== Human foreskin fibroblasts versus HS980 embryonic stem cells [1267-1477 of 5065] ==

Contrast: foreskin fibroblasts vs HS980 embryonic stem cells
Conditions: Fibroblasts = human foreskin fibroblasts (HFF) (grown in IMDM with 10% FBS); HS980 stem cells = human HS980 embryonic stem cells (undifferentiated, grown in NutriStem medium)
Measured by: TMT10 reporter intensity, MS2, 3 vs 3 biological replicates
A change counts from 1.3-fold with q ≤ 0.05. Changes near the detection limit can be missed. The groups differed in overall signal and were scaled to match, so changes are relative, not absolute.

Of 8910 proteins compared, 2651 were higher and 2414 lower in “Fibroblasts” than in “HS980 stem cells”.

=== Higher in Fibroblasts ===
{"gene name": "DOCK5", "fold": "2.5×", "same direction in": "3/3"}
{"gene name": "RAB4B", "fold": "2.5×", "same direction in": "3/3"}
{"gene name": "OSBPL5", "fold": "2.5×", "same direction in": "3/3"}
{"gene name": "EPG5", "fold": "2.5×", "same direction in": "3/3"}
{"gene name": "PHC2", "fold": "2.5×", "same direction in": "3/3"}
{"gene name": "PPM1F", "fold": "2.5×", "same direction in": "3/3"}
{"gene name": "KRT7", "fold": "2.5×", "same direction in": "3/3"}
{"gene name": "BAG3", "fold": "2.5×", "same direction in": "3/3"}
{"gene name": "TNS3", "fold": "2.5×", "same direction in": "3/3"}
{"gene name": "CCDC18", "fold": "2.5×", "same direction in": "3/3"}
{"gene name": "TTN", "fold": "2.5×", "same direction in": "3/3"}
{"gene name": "FAM120A", "fold": "2.5×", "same direction in": "3/3"}
{"gene name": "CCND3", "fold": "2.5×", "same direction in": "3/3"}
{"gene name": "ASAP1", "fold": "2.5×", "same direction in": "3/3"}
{"gene name": "LRP1", "fold": "2.5×", "same direction in": "3/3"}
{"gene name": "TAPBP", "fold": "2.5×", "same direction in": "3/3"}
{"gene name": "STAT1", "fold": "2.5×", "same direction in": "3/3"}
{"gene name": "YIF1A", "fold": "2.5×", "same direction in": "3/3"}
{"gene name": "GPAM", "fold": "2.5×", "same direction in": "3/3"}
{"gene name": "ALDH1L1", "fold": "2.5×", "same direction in": "3/3"}
{"gene name": "FNDC3A", "fold": "2.5×", "same direction in": "3/3"}
{"gene name": "TAGLN2", "fold": "2.5×", "same direction in": "3/3"}
{"gene name": "HSPG2", "fold": "2.5×", "same direction in": "3/3"}
{"gene name": "PPFIBP1", "fold": "2.5×", "same direction in": "3/3"}
{"gene name": "CRAT", "fold": "2.5×", "same direction in": "3/3"}
{"gene name": "THSD4", "fold": "2.5×", "same direction in": "3/3"}
{"gene name": "TSPAN4", "fold": "2.5×", "same direction in": "3/3"}
{"gene name": "CCDC22", "fold": "2.5×", "same direction in": "3/3"}
{"gene name": "GLTP", "fold": "2.5×", "same direction in": "3/3"}
{"gene name": "CLEC11A", "fold": "2.5×", "same direction in": "3/3"}
{"gene name": "LPCAT2", "fold": "2.5×", "same direction in": "3/3"}
{"gene name": "ADAMTS12", "fold": "2.5×", "same direction in": "3/3"}
{"gene name": "PLCD1", "fold": "2.5×", "same direction in": "3/3"}
{"gene name": "TMEM59", "fold": "2.5×", "same direction in": "3/3"}
{"gene name": "HMBOX1", "fold": "2.4×", "same direction in": "3/3"}
{"gene name": "SYNJ1", "fold": "2.4×", "same direction in": "3/3"}
{"gene name": "EPDR1", "fold": "2.4×", "same direction in": "3/3"}
{"gene name": "DHRS1", "fold": "2.4×", "same direction in": "3/3"}
{"gene name": "SASH1", "fold": "2.4×", "same direction in": "3/3"}
{"gene name": "TMCO3", "fold": "2.4×", "same direction in": "3/3"}
{"gene name": "MAP2K3", "fold": "2.4×", "same direction in": "3/3"}
{"gene name": "ARHGDIA", "fold": "2.4×", "same direction in": "3/3"}
{"gene name": "COMMD8", "fold": "2.4×", "same direction in": "3/3"}
{"gene name": "SLC17A5", "fold": "2.4×", "same direction in": "3/3"}
{"gene name": "LPGAT1", "fold": "2.4×", "same direction in": "3/3"}
{"gene name": "HAL", "fold": "2.4×", "same direction in": "3/3"}
{"gene name": "STAMBPL1", "fold": "2.4×", "same direction in": "3/3"}
{"gene name": "FRMD8", "fold": "2.4×", "same direction in": "3/3"}
{"gene name": "P4HB", "fold": "2.4×", "same direction in": "3/3"}
{"gene name": "B2M", "fold": "2.4×", "same direction in": "3/3"}
{"gene name": "FKBP10", "fold": "2.4×", "same direction in": "3/3"}
{"gene name": "TOR1AIP1", "fold": "2.4×", "same direction in": "3/3"}
{"gene name": "SLC27A1", "fold": "2.4×", "same direction in": "3/3"}
{"gene name": "SCARF2", "fold": "2.4×", "same direction in": "3/3"}
{"gene name": "TOM1L2", "fold": "2.4×", "same direction in": "3/3"}
{"gene name": "AKR7A2", "fold": "2.4×", "same direction in": "3/3"}
{"gene name": "CCDC180", "fold": "2.4×", "same direction in": "3/3"}
{"gene name": "CDH2", "fold": "2.4×", "same direction in": "3/3"}
{"gene name": "SUMF1", "fold": "2.4×", "same direction in": "3/3"}
{"gene name": "GSTM2", "fold": "2.4×", "same direction in": "3/3"}
{"gene name": "NECAP2", "fold": "2.4×", "same direction in": "3/3"}
{"gene name": "CEBPA", "fold": "2.4×", "same direction in": "3/3"}
{"gene name": "CDC42EP1", "fold": "2.4×", "same direction in": "3/3"}
{"gene name": "LMCD1", "fold": "2.4×", "same direction in": "3/3"}
{"gene name": "PICALM", "fold": "2.4×", "same direction in": "3/3"}
{"gene name": "RIT1", "fold": "2.4×", "same direction in": "3/3"}
{"gene name": "CTSA", "fold": "2.4×", "same direction in": "3/3"}
{"gene name": "ARSA", "fold": "2.4×", "same direction in": "3/3"}
{"gene name": "LIMS1", "fold": "2.4×", "same direction in": "3/3"}
{"gene name": "SRR", "fold": "2.4×", "same direction in": "3/3"}
{"gene name": "SHROOM3", "fold": "2.4×", "same direction in": "3/3"}
{"gene name": "CLMP", "fold": "2.4×", "same direction in": "3/3"}
{"gene name": "CES2", "fold": "2.4×", "same direction in": "3/3"}
{"gene name": "PRKAA1", "fold": "2.4×", "same direction in": "3/3"}
{"gene name": "WTIP", "fold": "2.4×", "same direction in": "3/3"}
{"gene name": "SYNPO", "fold": "2.4×", "same direction in": "3/3"}
{"gene name": "ELL2", "fold": "2.4×", "same direction in": "3/3"}
{"gene name": "KATNAL1", "fold": "2.4×", "same direction in": "3/3"}
{"gene name": "AKT1", "fold": "2.4×", "same direction in": "3/3"}
{"gene name": "DHRS7", "fold": "2.4×", "same direction in": "3/3"}
{"gene name": "CAT", "fold": "2.4×", "same direction in": "3/3"}
{"gene name": "NEMP1", "fold": "2.4×", "same direction in": "3/3"}
{"gene name": "ZNF625", "fold": "2.4×", "same direction in": "3/3"}
{"gene name": "CYB5R1", "fold": "2.4×", "same direction in": "3/3"}
{"gene name": "NFATC4", "fold": "2.4×", "same direction in": "3/3"}
{"gene name": "P3H4", "fold": "2.4×", "same direction in": "3/3"}
{"gene name": "RAB27A", "fold": "2.4×", "same direction in": "3/3"}
{"gene name": "MMP14", "fold": "2.4×", "same direction in": "3/3"}
{"gene name": "MTDH", "fold": "2.4×", "same direction in": "3/3"}
{"gene name": "TIMP1", "fold": "2.4×", "same direction in": "3/3"}
{"gene name": "PRKCE", "fold": "2.4×", "same direction in": "3/3"}
{"gene name": "CAPNS1", "fold": "2.4×", "same direction in": "3/3"}
{"gene name": "EMILIN2", "fold": "2.4×", "same direction in": "3/3"}
{"gene name": "CALD1", "fold": "2.4×", "same direction in": "3/3"}
{"gene name": "SLC16A2", "fold": "2.4×", "same direction in": "3/3"}
{"gene name": "TMEM192", "fold": "2.4×", "same direction in": "3/3"}
{"gene name": "HP1BP3", "fold": "2.4×", "same direction in": "3/3"}
{"gene name": "JCAD", "fold": "2.4×", "same direction in": "3/3"}
{"gene name": "COMMD4", "fold": "2.4×", "same direction in": "3/3"}
{"gene name": "SMURF2", "fold": "2.3×", "same direction in": "3/3"}
{"gene name": "HM13", "fold": "2.3×", "same direction in": "3/3"}
{"gene name": "CBX6", "fold": "2.3×", "same direction in": "3/3"}
{"gene name": "DST", "fold": "2.3×", "same direction in": "3/3"}
{"gene name": "SH2D4A", "fold": "2.3×", "same direction in": "3/3"}
{"gene name": "PEX16", "fold": "2.3×", "same direction in": "3/3"}
{"gene name": "SAMD9", "fold": "2.3×", "same direction in": "3/3"}

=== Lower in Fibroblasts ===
{"gene": "LIG3", "fold": "1.9×", "same direction in": "3/3"}
{"gene": "FGFR2", "fold": "1.9×", "same direction in": "3/3"}
{"gene": "UBE2G1", "fold": "1.9×", "same direction in": "3/3"}
{"gene": "OGFOD1", "fold": "1.9×", "same direction in": "3/3"}
{"gene": "LAS1L", "fold": "1.9×", "same direction in": "3/3"}
{"gene": "YEATS4", "fold": "1.9×", "same direction in": "3/3"}
{"gene": "PRPF38A", "fold": "1.9×", "same direction in": "3/3"}
{"gene": "ST6GAL1", "fold": "1.9×", "same direction in": "3/3"}
{"gene": "KLHDC3", "fold": "1.9×", "same direction in": "3/3"}
{"gene": "SRSF7", "fold": "1.9×", "same direction in": "3/3"}
{"gene": "GATC", "fold": "1.9×", "same direction in": "3/3"}
{"gene": "USP48", "fold": "1.9×", "same direction in": "3/3"}
{"gene": "ERVK3-1", "fold": "1.9×", "same direction in": "3/3"}
{"gene": "VCAN", "fold": "1.9×", "same direction in": "3/3"}
{"gene": "EXO1", "fold": "1.9×", "same direction in": "3/3"}
{"gene": "HUS1", "fold": "1.9×", "same direction in": "3/3"}
{"gene": "ARMCX4", "fold": "1.9×", "same direction in": "3/3"}
{"gene": "RSL24D1", "fold": "1.9×", "same direction in": "3/3"}
{"gene": "SET/SETSIP", "fold": "1.9×", "same direction in": "3/3"}
{"gene": "TDRP", "fold": "1.9×", "same direction in": "3/3"}
{"gene": "MAP2K7", "fold": "1.9×", "same direction in": "3/3"}
{"gene": "GTF2I", "fold": "1.9×", "same direction in": "3/3"}
{"gene": "LBR", "fold": "1.9×", "same direction in": "3/3"}
{"gene": "PTMA", "fold": "1.9×", "same direction in": "3/3"}
{"gene": "MBIP", "fold": "1.9×", "same direction in": "3/3"}
{"gene": "GET1", "fold": "1.9×", "same direction in": "3/3"}
{"gene": "ARMCX1", "fold": "1.9×", "same direction in": "3/3"}
{"gene": "MAZ", "fold": "1.9×", "same direction in": "3/3"}
{"gene": "SMARCA4", "fold": "1.9×", "same direction in": "3/3"}
{"gene": "RNMT", "fold": "1.9×", "same direction in": "3/3"}
{"gene": "WDCP", "fold": "1.9×", "same direction in": "3/3"}
{"gene": "AFG1L", "fold": "1.8×", "same direction in": "3/3"}
{"gene": "AP1M2", "fold": "1.8×", "same direction in": "3/3"}
{"gene": "CWC22", "fold": "1.8×", "same direction in": "3/3"}
{"gene": "NSDHL", "fold": "1.8×", "same direction in": "3/3"}
{"gene": "ZNF532", "fold": "1.8×", "same direction in": "3/3"}
{"gene": "GGCT", "fold": "1.8×", "same direction in": "3/3"}
{"gene": "CRYM", "fold": "1.8×", "same direction in": "3/3"}
{"gene": "PIAS2", "fold": "1.8×", "same direction in": "3/3"}
{"gene": "CHD1", "fold": "1.8×", "same direction in": "3/3"}
{"gene": "TFB1M", "fold": "1.8×", "same direction in": "3/3"}
{"gene": "SIN3A", "fold": "1.8×", "same direction in": "3/3"}
{"gene": "SMARCE1", "fold": "1.8×", "same direction in": "3/3"}
{"gene": "LUC7L3", "fold": "1.8×", "same direction in": "3/3"}
{"gene": "HCCS", "fold": "1.8×", "same direction in": "3/3"}
{"gene": "POMP", "fold": "1.8×", "same direction in": "3/3"}
{"gene": "MYO5C", "fold": "1.8×", "same direction in": "3/3"}
{"gene": "HNRNPD", "fold": "1.8×", "same direction in": "3/3"}
{"gene": "SETDB1", "fold": "1.8×", "same direction in": "3/3"}
{"gene": "KATNA1", "fold": "1.8×", "same direction in": "3/3"}
{"gene": "COL26A1", "fold": "1.8×", "same direction in": "3/3"}
{"gene": "ZSWIM7", "fold": "1.8×", "same direction in": "3/3"}
{"gene": "GTF3C4", "fold": "1.8×", "same direction in": "3/3"}
{"gene": "NAA40", "fold": "1.8×", "same direction in": "3/3"}
{"gene": "AGMAT", "fold": "1.8×", "same direction in": "3/3"}
{"gene": "CENPO", "fold": "1.8×", "same direction in": "3/3"}
{"gene": "EPPK1", "fold": "1.8×", "same direction in": "3/3"}
{"gene": "CENPVL3/CENPVL2/CENPVL1", "fold": "1.8×", "same direction in": "3/3"}
{"gene": "DAPK1", "fold": "1.8×", "same direction in": "3/3"}
{"gene": "AMMECR1", "fold": "1.8×", "same direction in": "3/3"}
{"gene": "H7C0C1", "fold": "1.8×", "same direction in": "3/3"}
{"gene": "ARAP3", "fold": "1.8×", "same direction in": "3/3"}
{"gene": "ZNF451", "fold": "1.8×", "same direction in": "3/3"}
{"gene": "RIDA", "fold": "1.8×", "same direction in": "3/3"}
{"gene": "SULT1A1", "fold": "1.8×", "same direction in": "3/3"}
{"gene": "HNRNPC", "fold": "1.8×", "same direction in": "3/3"}
{"gene": "ZFP62", "fold": "1.8×", "same direction in": "3/3"}
{"gene": "CHORDC1", "fold": "1.8×", "same direction in": "3/3"}
{"gene": "EYA3", "fold": "1.8×", "same direction in": "3/3"}
{"gene": "OSBPL10", "fold": "1.8×", "same direction in": "3/3"}
{"gene": "CISD1", "fold": "1.8×", "same direction in": "3/3"}
{"gene": "UBE2O", "fold": "1.8×", "same direction in": "3/3"}
{"gene": "MND1", "fold": "1.8×", "same direction in": "3/3"}
{"gene": "RRP1B", "fold": "1.8×", "same direction in": "3/3"}
{"gene": "HNRNPDL", "fold": "1.8×", "same direction in": "3/3"}
{"gene": "CLIC6", "fold": "1.8×", "same direction in": "3/3"}
{"gene": "TOP2B", "fold": "1.8×", "same direction in": "3/3"}
{"gene": "UIMC1", "fold": "1.8×", "same direction in": "3/3"}
{"gene": "SMARCA1", "fold": "1.8×", "same direction in": "3/3"}
{"gene": "PTPN6", "fold": "1.8×", "same direction in": "3/3"}
{"gene": "GATM", "fold": "1.8×", "same direction in": "3/3"}
{"gene": "HPDL", "fold": "1.8×", "same direction in": "3/3"}
{"gene": "GLMN", "fold": "1.8×", "same direction in": "3/3"}
{"gene": "GEMIN8", "fold": "1.8×", "same direction in": "3/3"}
{"gene": "RWDD3", "fold": "1.8×", "same direction in": "3/3"}
{"gene": "TAF9B", "fold": "1.8×", "same direction in": "3/3"}
{"gene": "DHX15", "fold": "1.8×", "same direction in": "3/3"}
{"gene": "TK1", "fold": "1.8×", "same direction in": "3/3"}
{"gene": "PDZD11", "fold": "1.8×", "same direction in": "3/3"}
{"gene": "MTERF3", "fold": "1.8×", "same direction in": "3/3"}
{"gene": "DAAM1", "fold": "1.8×", "same direction in": "3/3"}
{"gene": "PJA1", "fold": "1.8×", "same direction in": "3/3"}
{"gene": "KIF18B", "fold": "1.8×", "same direction in": "3/3"}
{"gene": "POLD1", "fold": "1.8×", "same direction in": "3/3"}
{"gene": "MAK16", "fold": "1.8×", "same direction in": "3/3"}
{"gene": "CCDC117", "fold": "1.8×", "same direction in": "3/3"}
{"gene": "ENY2", "fold": "1.8×", "same direction in": "3/3"}
{"gene": "PPM1B", "fold": "1.8×", "same direction in": "3/3"}
{"gene": "TNIK", "fold": "1.8×", "same direction in": "3/3"}
{"gene": "ADCY6", "fold": "1.8×", "same direction in": "3/3"}
{"gene": "ALDH5A1", "fold": "1.8×", "same direction in": "3/3"}
{"gene": "KDM5B", "fold": "1.8×", "same direction in": "3/3"}
{"gene": "FAM117B", "fold": "1.8×", "same direction in": "3/3"}
{"gene": "LMNB1", "fold": "1.8×", "same direction in": "3/3"}
{"gene": "RAD54B", "fold": "1.8×", "same direction in": "3/3"}